Title: Linc00176 Pre-mRNA-processing factor 6 in Rattus norvegicus

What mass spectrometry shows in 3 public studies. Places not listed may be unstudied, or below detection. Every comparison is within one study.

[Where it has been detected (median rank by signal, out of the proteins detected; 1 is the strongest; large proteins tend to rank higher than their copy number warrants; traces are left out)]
  R28 cells	#150 of 4200 (1 study)
  testis	#1600 of 5600 (1 study)
  INS-1E cells	#1200 of 2500 (1 study)
  lung	#2200 of 5100 (1 study)
  kidney	#2600 of 5100 (1 study)

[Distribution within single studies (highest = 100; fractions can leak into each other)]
  testis 100, lung 58, kidney 47, skeletal muscle 43

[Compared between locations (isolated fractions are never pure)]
  testis vs kidney [Rattus norvegicus]: 2.2× higher (n=4)